## PDC Phosducin, Homo sapiens

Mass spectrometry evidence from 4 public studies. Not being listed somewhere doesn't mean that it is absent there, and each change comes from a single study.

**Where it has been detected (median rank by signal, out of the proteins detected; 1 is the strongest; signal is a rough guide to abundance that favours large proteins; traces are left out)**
- retina	no. 180 of 4100 (2 studies, 77 to 290)
- neural retina	no. 130 of 810 (1 study)

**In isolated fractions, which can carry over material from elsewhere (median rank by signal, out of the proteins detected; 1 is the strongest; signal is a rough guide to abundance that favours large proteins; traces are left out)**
- retina, extracellular vesicles	no. 57 of 1300 (1 study)
- retina, RIPA buffer extract	no. 640 of 4600 (1 study)
- hippocampus, lysis buffer extract	no. 690 of 4300 (1 study)
- retina, lysis buffer extract	no. 880 of 4400 (1 study)